Title: A0A1D5R940 – Ig-like domain-containing protein, Macaca mulatta

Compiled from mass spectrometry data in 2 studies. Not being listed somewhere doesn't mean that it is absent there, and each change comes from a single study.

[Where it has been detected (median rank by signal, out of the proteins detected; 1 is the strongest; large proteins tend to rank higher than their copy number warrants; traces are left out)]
- femoral vein; rank 750 of 3300 (1 study)
- uterus; rank 940 of 4800 (1 study)
- femoral artery; rank 870 of 3500 (1 study)
- duodenum; rank 1300 of 5900 (1 study)
- aortic arch; rank 1400 of 4800 (1 study)
- skin of back; rank 1500 of 5300 (1 study)
- cecum; rank 1700 of 6500 (1 study)
- lung; rank 1700 of 6200 (1 study)
- seminal plasma; rank 910 of 1600 (1 study)
- ovary; rank 1500 of 4400 (1 study)
- thyroid gland; rank 1900 of 5000 (1 study)
- stomach; rank 2300 of 6600 (1 study)
- thymus; rank 2600 of 6800 (1 study)
- adrenal gland; rank 2700 of 7100 (1 study)
- liver; rank 2600 of 4900 (1 study)
- pituitary gland; rank 4000 of 7200 (1 study)